Title: Danio rerio desma Desmin [F1R8W4]

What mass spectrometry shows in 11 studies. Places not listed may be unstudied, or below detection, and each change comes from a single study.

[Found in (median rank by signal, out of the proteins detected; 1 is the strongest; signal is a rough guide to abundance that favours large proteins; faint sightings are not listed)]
- heart	no. 18 of 1200 (1 study)
- heart atrium	no. 16 of 830 (1 study)
- larva	no. 21 of 1300 (1 study)
- ventricle	no. 41 of 5000 (1 study)
- atrium	no. 45 of 5300 (1 study)
- heart ventricle	no. 16 of 440 (1 study)
- larval trunk	no. 120 of 5700 (1 study)
- embryo	no. 240 of 1000 (2 studies, 150 to 330)
- liver	no. 240 of 700 (1 study)
- eye	no. 1100 of 2700 (1 study)

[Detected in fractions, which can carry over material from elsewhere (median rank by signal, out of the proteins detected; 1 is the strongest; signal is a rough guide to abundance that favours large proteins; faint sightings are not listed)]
- heart ventricle, half-decellularized extracellular matrix	no. 11 of 370 (1 study)
- heart ventricle, decellularized extracellular matrix	no. 12 of 360 (1 study)
- skeletal muscle, mitochondria	no. 44 of 1100 (1 study)